# Neurospora crassa NCU00513, Phosphotransferase enzyme family domain-containing protein

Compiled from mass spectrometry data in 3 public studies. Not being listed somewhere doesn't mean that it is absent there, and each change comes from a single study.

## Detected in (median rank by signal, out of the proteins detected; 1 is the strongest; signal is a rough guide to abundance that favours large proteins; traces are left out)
• mycelium | rank 1500 of 3600 (1 study)
• conidia | rank 1800 of 3600 (1 study)
• cultured cells | rank 1900 of 3200 (2 studies, 1800 to 1900)